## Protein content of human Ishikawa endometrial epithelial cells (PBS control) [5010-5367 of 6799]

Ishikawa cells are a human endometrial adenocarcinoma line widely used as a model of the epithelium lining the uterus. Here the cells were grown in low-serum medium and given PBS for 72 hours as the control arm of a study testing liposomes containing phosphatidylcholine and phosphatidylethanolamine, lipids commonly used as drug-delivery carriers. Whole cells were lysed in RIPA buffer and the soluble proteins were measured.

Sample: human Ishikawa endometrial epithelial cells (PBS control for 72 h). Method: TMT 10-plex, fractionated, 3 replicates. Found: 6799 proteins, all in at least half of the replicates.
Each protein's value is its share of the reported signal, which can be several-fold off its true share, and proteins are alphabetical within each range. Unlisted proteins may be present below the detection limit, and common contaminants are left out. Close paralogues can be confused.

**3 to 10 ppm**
ABCB10 (ATP-binding cassette sub-family B member 10, mitochondrial); ABCB8 (Mitochondrial potassium channel ATP-binding subunit); ACSS1 (Acetyl-coenzyme A synthetase 2-like, mitochondrial); ADAT1 (tRNA-specific adenosine deaminase 1); ADAT3 (Probable inactive tRNA-specific adenosine deaminase-like protein 3); ADGRG1 (Adhesion G-protein coupled receptor G1); ADPRH (ADP-ribosylhydrolase ARH1); AKAP5 (A-kinase anchor protein 5); ALKBH4 (Alpha-ketoglutarate-dependent dioxygenase alkB homolog 4); ALMS1 (Centrosome-associated protein ALMS1); ALS2 (Alsin); ANAPC4 (Anaphase-promoting complex subunit 4).
ANKRD22 (Ankyrin repeat domain-containing protein 22); AP4S1 (AP-4 complex subunit sigma-1); ARHGAP32 (Rho GTPase-activating protein 32); ARHGEF17 (Rho guanine nucleotide exchange factor 17); ARID3A (AT-rich interactive domain-containing protein 3A); ARL8A (ADP-ribosylation factor-like protein 8A); ARMCX4 (Armadillo repeat-containing X-linked protein 4); ARMH3 (Armadillo-like helical domain-containing protein 3); ARV1 (Protein ARV1); ASH1L (Histone-lysine N-methyltransferase ASH1L); ASPM (Abnormal spindle-like microcephaly-associated protein); ATP5MF (ATP synthase F(0) complex subunit f, mitochondrial).
ATRN (Attractin); AURKA (Aurora kinase A); BBS9 (Protein PTHB1); BORCS6 (BLOC-1-related complex subunit 6); BUB1B (Mitotic checkpoint serine/threonine-protein kinase BUB1 beta); C11orf52 (Uncharacterized protein C11orf52); C1orf52 (UPF0690 protein C1orf52); CA13 (Carbonic anhydrase 13); CABLES1 (CDK5 and ABL1 enzyme substrate 1); CAMK1 (Calcium/calmodulin-dependent protein kinase type 1); CASTOR2 (Cytosolic arginine sensor for mTORC1 subunit 2); CCDC117 (Coiled-coil domain-containing protein 117).
CCM2 (Cerebral cavernous malformations 2 protein); CCPG1 (Cell cycle progression protein 1); CD2BP2 (CD2 antigen cytoplasmic tail-binding protein 2); CDK16 (Cyclin-dependent kinase 16); CDK17 (Cyclin-dependent kinase 17); CEP290 (Centrosomal protein of 290 kDa); CHD7 (Chromodomain-helicase-DNA-binding protein 7); CHP1 (Calcineurin B homologous protein 1); CIC (Protein capicua homolog); CLP1 (Polyribonucleotide 5'-hydroxyl-kinase Clp1); CLSPN (Claspin); CLSTN1 (Calsyntenin-1).
CMTM4 (CKLF-like MARVEL transmembrane domain-containing protein 4); CNNM4 (Metal transporter CNNM4); CNOT6 (CCR4-NOT transcription complex subunit 6); CNOT8 (CCR4-NOT transcription complex subunit 8); COQ6 (Ubiquinone biosynthesis monooxygenase COQ6, mitochondrial); COQ8A (Atypical kinase COQ8A, mitochondrial); CORO2A (Coronin-2A); CPPED1 (Serine/threonine-protein phosphatase CPPED1); CREB1 (Cyclic AMP-responsive element-binding protein 1); CRYBG1 (Beta/gamma crystallin domain-containing protein 1); CTH (Cystathionine gamma-lyase); CXorf38 (Uncharacterized protein CXorf38).
CXXC5 (CXXC-type zinc finger protein 5); CYB5A (Cytochrome b5); DAPK3 (Death-associated protein kinase 3); DCBLD2 (Discoidin, CUB and LCCL domain-containing protein 2); DGCR8 (Microprocessor complex subunit DGCR8); DGKA (Diacylglycerol kinase alpha); DGKH (Diacylglycerol kinase eta); DGUOK (Deoxyguanosine kinase, mitochondrial); DMTN (Dematin); DNM1 (Dynamin-1); DOCK6 (Dedicator of cytokinesis protein 6); DOP1B (Protein DOP1B).
DPH7 (Diphthine methyltransferase); DTL (Denticleless protein homolog); DUSP11 (RNA/RNP complex-1-interacting phosphatase); DVL3 (Segment polarity protein dishevelled homolog DVL-3); DYNLRB1 (Dynein light chain roadblock-type 1); E2F4 (Transcription factor E2F4); EAF1 (ELL-associated factor 1); EDRF1 (Erythroid differentiation-related factor 1); ELAPOR2 (Endosome/lysosome-associated apoptosis and autophagy regulator family member 2); EPHB4 (Ephrin type-B receptor 4); FAAP100 (Fanconi anemia core complex-associated protein 100); FABP6 (Gastrotropin).
FAM120B (Constitutive coactivator of peroxisome proliferator-activated receptor gamma); FAM174A (Membrane protein FAM174A); FAM83D (Protein FAM83D); FARS2 (Phenylalanine--tRNA ligase, mitochondrial); FAS (Tumor necrosis factor receptor superfamily member 6); FBLN1 (Fibulin-1); FBXL17 (F-box/LRR-repeat protein 17); FBXO3 (F-box only protein 3); FBXO45 (F-box/SPRY domain-containing protein 1); FCSK (L-fucose kinase); FITM2 (Acyl-coenzyme A diphosphatase FITM2); FMNL3 (Formin-like protein 3).
FOXO3 (Forkhead box protein O3); FOXRED1 (FAD-dependent oxidoreductase domain-containing protein 1); FREM2 (FRAS1-related extracellular matrix protein 2); GAS6 (Growth arrest-specific protein 6); GDA (Guanine deaminase); GDPGP1 (GDP-D-glucose phosphorylase 1); GEMIN2 (Gem-associated protein 2); GGNBP2 (Gametogenetin-binding protein 2); GGT7 (Glutathione hydrolase 7); GLTP (Glycolipid transfer protein); GPBP1 (Vasculin); GPRC5C (G-protein coupled receptor family C group 5 member C).
GRAMD4 (GRAM domain-containing protein 4); GTF2E1 (General transcription factor IIE subunit 1); GTF2H3 (General transcription factor IIH subunit 3); GULP1 (PTB domain-containing engulfment adapter protein 1); H6PD (GDH/6PGL endoplasmic bifunctional protein); HCLS1 (Hematopoietic lineage cell-specific protein); HDAC9 (Histone deacetylase 9); HDGFL3 (Hepatoma-derived growth factor-related protein 3); HPS6 (BLOC-2 complex member HPS6); HSD17B8 ((3R)-3-hydroxyacyl-CoA dehydrogenase); IFT22 (Intraflagellar transport protein 22 homolog); ING1 (Inhibitor of growth protein 1).
INO80 (Chromatin-remodeling ATPase INO80); INPP4A (Inositol polyphosphate-4-phosphatase type I A); INPP5A (Inositol polyphosphate-5-phosphatase A); INTS14 (Integrator complex subunit 14); INTS9 (Integrator complex subunit 9); IRAK1 (Interleukin-1 receptor-associated kinase 1); ISG20L2 (Interferon-stimulated 20 kDa exonuclease-like 2); ITGA1 (Integrin alpha-1); ITGB3 (Integrin beta-3); ITGB8 (Integrin beta-8); JAGN1 (Protein jagunal homolog 1); JTB (Protein JTB).
KAT2A (Histone acetyltransferase KAT2A); KCTD1 (BTB/POZ domain-containing protein KCTD1); KCTD10 (BTB/POZ domain-containing adapter for CUL3-mediated RhoA degradation protein 3); KCTD18 (BTB/POZ domain-containing protein KCTD18); KCTD2 (BTB/POZ domain-containing protein KCTD2); KCTD9 (BTB/POZ domain-containing protein KCTD9); KDF1 (Keratinocyte differentiation factor 1); KIRREL1 (Kin of IRRE-like protein 1); KNSTRN (Small kinetochore-associated protein); KPNA4 (Importin subunit alpha-3); LAMC2 (Laminin subunit gamma-2); LATS1 (Serine/threonine-protein kinase LATS1).
LDAH (Lipid droplet-associated hydrolase); LIMD1 (LIM domain-containing protein 1); LIN37 (Protein lin-37 homolog); LLPH (Protein LLP homolog); LPGAT1 (Acyl-CoA:lysophosphatidylglycerol acyltransferase 1); LPIN1 (Phosphatidate phosphatase LPIN1); LRP6 (Low-density lipoprotein receptor-related protein 6); LTN1 (E3 ubiquitin-protein ligase listerin); LXN (Latexin); LYSMD3 (LysM and putative peptidoglycan-binding domain-containing protein 3); LZTS2 (Leucine zipper putative tumor suppressor 2); MAPKAPK3 (MAP kinase-activated protein kinase 3).
MCAT (Malonyl-CoA-acyl carrier protein transacylase, mitochondrial); MED18 (Mediator of RNA polymerase II transcription subunit 18); MED24 (Mediator of RNA polymerase II transcription subunit 24); MEOX1 (Homeobox protein MOX-1); MFAP3L (Microfibrillar-associated protein 3-like); MFF (Mitochondrial fission factor); MGAT5 (Alpha-1,6-mannosylglycoprotein 6-beta-N-acetylglucosaminyltransferase A); MGMT (Methylated-DNA--protein-cysteine methyltransferase); MIDEAS (Mitotic deacetylase-associated SANT domain protein); MKLN1 (Muskelin); MKRN2 (E3 ubiquitin-protein ligase makorin-2); MMP14 (Matrix metalloproteinase-14).
MND1 (Meiotic nuclear division protein 1 homolog); MON1B (Vacuolar fusion protein MON1 homolog B); MPP1 (55 kDa erythrocyte membrane protein); MPZL2 (Myelin protein zero-like protein 2); MRPS11 (Small ribosomal subunit protein uS11m); MRPS24 (Small ribosomal subunit protein uS3m); MTG1 (Mitochondrial ribosome-associated GTPase 1); MTMR9 (Myotubularin-related protein 9); MYLK (Myosin light chain kinase, smooth muscle); N4BP2 (NEDD4-binding protein 2); NAA20 (N-alpha-acetyltransferase 20); NAGLU (Alpha-N-acetylglucosaminidase).
NANP (N-acylneuraminate-9-phosphatase); NAP1L5 (Nucleosome assembly protein 1-like 5); NCDN (Neurochondrin); NCKAP5L (Nck-associated protein 5-like); NDUFB8 (NADH dehydrogenase [ubiquinone] 1 beta subcomplex subunit 8, mitochondrial); NDUFS6 (NADH dehydrogenase [ubiquinone] iron-sulfur protein 6, mitochondrial); NEK4 (Serine/threonine-protein kinase Nek4); NEK6 (Serine/threonine-protein kinase Nek6); NFATC2 (Nuclear factor of activated T-cells, cytoplasmic 2); NLRX1 (NLR family member X1); NOC4L (Nucleolar complex protein 4 homolog); NOL9 (Polynucleotide 5'-hydroxyl-kinase NOL9).
NPAT (Protein NPAT); NPC1 (NPC intracellular cholesterol transporter 1); NSUN6 (tRNA (cytosine(72)-C(5))-methyltransferase NSUN6); NUBP2 (Cytosolic Fe-S cluster assembly factor NUBP2); NUDT15 (Nucleotide triphosphate diphosphatase NUDT15); NUDT2 (Bis(5'-nucleosyl)-tetraphosphatase [asymmetrical]); NUP42 (Nucleoporin NUP42); NUS1 (Dehydrodolichyl diphosphate synthase complex subunit NUS1); OMA1 (Metalloendopeptidase OMA1, mitochondrial); OSBPL2 (Oxysterol-binding protein-related protein 2); OSGEPL1 (tRNA N6-adenosine threonylcarbamoyltransferase, mitochondrial); PACS2 (Phosphofurin acidic cluster sorting protein 2).
PARD6B (Partitioning defective 6 homolog beta); PARP2 (Poly [ADP-ribose] polymerase 2); PARP4 (Protein mono-ADP-ribosyltransferase PARP4); PDE4DIP (Myomegalin); PEX6 (Peroxisomal ATPase PEX6); PFKFB4 (6-phosphofructo-2-kinase/fructose-2,6-bisphosphatase 4); PGAP6 (Post-GPI attachment to proteins factor 6); PHF12 (PHD finger protein 12); PHRF1 (PHD and RING finger domain-containing protein 1); PHYH (Phytanoyl-CoA dioxygenase, peroxisomal); PIAS4 (E3 SUMO-protein ligase PIAS4); PICK1 (PRKCA-binding protein).
PIGH (Phosphatidylinositol N-acetylglucosaminyltransferase subunit H); PIK3C3 (Phosphatidylinositol 3-kinase catalytic subunit type 3); PIKFYVE (1-phosphatidylinositol 3-phosphate 5-kinase); PKD2 (Polycystin-2); PLCB4 (1-phosphatidylinositol 4,5-bisphosphate phosphodiesterase beta-4); PLCD1 (1-phosphatidylinositol 4,5-bisphosphate phosphodiesterase delta-1); PLD2 (Phospholipase D2); PLEKHF2 (Pleckstrin homology domain-containing family F member 2); PLEKHG3 (Pleckstrin homology domain-containing family G member 3); PLXNA1 (Plexin-A1); POGK (Pogo transposable element with KRAB domain); POLE2 (DNA polymerase epsilon subunit 2).
POLK (DNA polymerase kappa); POMGNT2 (Protein O-linked-mannose beta-1,4-N-acetylglucosaminyltransferase 2); PPIP5K1 (Inositol hexakisphosphate and diphosphoinositol-pentakisphosphate kinase 1); PPP1R14C (Protein phosphatase 1 regulatory subunit 14C); PPP1R16A (Protein phosphatase 1 regulatory subunit 16A); PPP1R37 (Protein phosphatase 1 regulatory subunit 37); PRDM11 (PR domain-containing protein 11); PRKAB2 (5'-AMP-activated protein kinase subunit beta-2); PRR3 (Proline-rich protein 3); PRUNE1 (Exopolyphosphatase PRUNE1); PUS3 (tRNA pseudouridine(38/39) synthase); PXMP2 (Peroxisomal membrane protein 2).
RAB11FIP5 (Rab11 family-interacting protein 5); RAB22A (Ras-related protein Rab-22A); RAD17 (Cell cycle checkpoint protein RAD17); RBM42 (RNA-binding protein 42); RCCD1 (RCC1 domain-containing protein 1); RDH10 (Retinol dehydrogenase 10); REV1 (DNA repair protein REV1); RIBC2 (RIB43A-like with coiled-coils protein 2); RIOX1 (Ribosomal oxygenase 1); RNASEL (2-5A-dependent ribonuclease); RNF114 (E3 ubiquitin-protein ligase RNF114); RNF14 (E3 ubiquitin-protein ligase RNF14).
RP9 (Retinitis pigmentosa 9 protein); RPP21 (Ribonuclease P protein subunit p21); RPP25L (Ribonuclease P protein subunit p25-like protein); RPS6KB1 (Ribosomal protein S6 kinase beta-1); RPTOR (Regulatory-associated protein of mTOR); RSL24D1 (Probable ribosome biogenesis protein RLP24); SARM1 (NAD(+) hydrolase SARM1); SCAI (Protein SCAI); SCARB1 (Scavenger receptor class B member 1); SCRN3 (Secernin-3); SF3B5 (Splicing factor 3B subunit 5); SFXN5 (Sideroflexin-5).
SH3GL2 (Endophilin-A1); SHCBP1 (SHC SH2 domain-binding protein 1); SKIC2 (Superkiller complex protein 2); SLC25A30 (Kidney mitochondrial carrier protein 1); SLC25A40 (Mitochondrial glutathione transporter SLC25A40); SLC26A11 (Sodium-independent sulfate anion transporter); SLC29A1 (Equilibrative nucleoside transporter 1); SLC29A2 (Equilibrative nucleoside transporter 2); SLC2A13 (Proton myo-inositol cotransporter); SLC39A11 (Zinc transporter ZIP11); SLC9A6 (Sodium/hydrogen exchanger 6); SMYD3 (Histone-lysine N-methyltransferase SMYD3).
SNX17 (Sorting nexin-17); SNX29 (Sorting nexin-29); SOWAHC (Ankyrin repeat domain-containing protein SOWAHC); SPRY1 (Protein sprouty homolog 1); SPTY2D1 (Protein SPT2 homolog); SRGAP3 (SLIT-ROBO Rho GTPase-activating protein 3); STARD3 (StAR-related lipid transfer protein 3); STAT2 (Signal transducer and activator of transcription 2); STK11 (Serine/threonine-protein kinase STK11); STK25 (Serine/threonine-protein kinase 25); STOM (Stomatin); STON2 (Stonin-2).
STRADA (STE20-related kinase adapter protein alpha); STX2 (Syntaxin-2); SUPT4H1 (Transcription elongation factor SPT4); SVIL (Supervillin); SZT2 (KICSTOR complex protein SZT2); TAF2 (Transcription initiation factor TFIID subunit 2); TAF5 (Transcription initiation factor TFIID subunit 5); TAF5L (TAF5-like RNA polymerase II p300/CBP-associated factor-associated factor 65 kDa subunit 5L); TAPT1 (Transmembrane anterior posterior transformation protein 1 homolog); TARS3 (Threonine--tRNA ligase 2, cytoplasmic); TASOR2 (Protein TASOR 2); TBC1D1 (TBC1 domain family member 1).
TBCK (TBC domain-containing protein kinase-like protein); TDP1 (Tyrosyl-DNA phosphodiesterase 1); TDRKH (Tudor and KH domain-containing protein); TEFM (Transcription elongation factor, mitochondrial); TGFBRAP1 (Transforming growth factor-beta receptor-associated protein 1); THNSL1 (Threonine synthase-like 1); TIMP2 (Metalloproteinase inhibitor 2); TLE1 (Transducin-like enhancer protein 1); TMCO4 (Transmembrane and coiled-coil domain-containing protein 4); TMEM87B (Transmembrane protein 87B); TMLHE (Trimethyllysine dioxygenase, mitochondrial); TP53BP2 (Apoptosis-stimulating of p53 protein 2).
TPST1 (Protein-tyrosine sulfotransferase 1); TRABD (TraB domain-containing protein); TRADD (Tumor necrosis factor receptor type 1-associated DEATH domain protein); TRIM11 (E3 ubiquitin-protein ligase TRIM11); TRIM21 (E3 ubiquitin-protein ligase TRIM21); TRIM36 (E3 ubiquitin-protein ligase TRIM36); TRIM38 (E3 ubiquitin-protein ligase TRIM38); TRIM4 (E3 ubiquitin-protein ligase TRIM4); TRIM5 (Tripartite motif-containing protein 5); TRIQK (Triple QxxK/R motif-containing protein); TTL (Tubulin--tyrosine ligase); TUBGCP5 (Gamma-tubulin complex component 5).
UBE2G1 (Ubiquitin-conjugating enzyme E2 G1); UBN2 (Ubinuclein-2); UPRT (Uracil phosphoribosyltransferase homolog); UQCRB (Cytochrome b-c1 complex subunit 7); USP28 (Ubiquitin carboxyl-terminal hydrolase 28); USP3 (Ubiquitin carboxyl-terminal hydrolase 3); USP30 (Ubiquitin carboxyl-terminal hydrolase 30); USP40 (Ubiquitin carboxyl-terminal hydrolase 40); UTP23 (rRNA-processing protein UTP23 homolog); VAMP3 (Vesicle-associated membrane protein 3); VPS39 (Vam6/Vps39-like protein); VPS41 (Vacuolar protein sorting-associated protein 41 homolog).
WBP4 (WW domain-binding protein 4); WDCP (WD repeat and coiled-coil-containing protein); WDR75 (WD repeat-containing protein 75); WLS (Protein wntless homolog); WWP2 (NEDD4-like E3 ubiquitin-protein ligase WWP2); YAF2 (YY1-associated factor 2); ZBED1 (E3 SUMO-protein ligase ZBED1); ZBTB11 (Zinc finger and BTB domain-containing protein 11); ZBTB47 (Zinc finger and BTB domain-containing protein 47); ZBTB8OS (Protein archease); ZCCHC7 (Zinc finger CCHC domain-containing protein 7); ZDHHC17 (Palmitoyltransferase ZDHHC17).
ZFP64 (Zinc finger protein 64); ZGPAT (Zinc finger CCCH-type with G patch domain-containing protein); ZNF146 (Zinc finger protein OZF); ZNF423 (Zinc finger protein 423); ZNF664 (Zinc finger protein 664); ZNF800 (Zinc finger protein 800); ZNHIT6 (Box C/D snoRNA protein 1); ZSCAN21 (Zinc finger and SCAN domain-containing protein 21); ZSWIM8 (Zinc finger SWIM domain-containing protein 8); ZYG11B (Protein zyg-11 homolog B).